# SPINT2 (Kunitz-type protease inhibitor 2), Macaca mulatta [F6UFK3]

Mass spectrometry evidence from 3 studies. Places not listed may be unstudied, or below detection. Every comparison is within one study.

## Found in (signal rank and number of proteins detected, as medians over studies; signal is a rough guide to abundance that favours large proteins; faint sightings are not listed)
• cerebrospinal fluid	#390 of 750 (1 study)
• seminal plasma	#860 of 1600 (1 study)
• cecum	#2000 of 6500 (1 study)
• supramarginal gyrus	#2200 of 6200 (1 study)
• ileocecum	#2300 of 5300 (1 study)
• pituitary gland	#2800 of 7200 (1 study)
• stomach	#3900 of 6600 (1 study)
• hypothalamus	#3900 of 6100 (1 study)
• duodenum	#4000 of 5900 (1 study)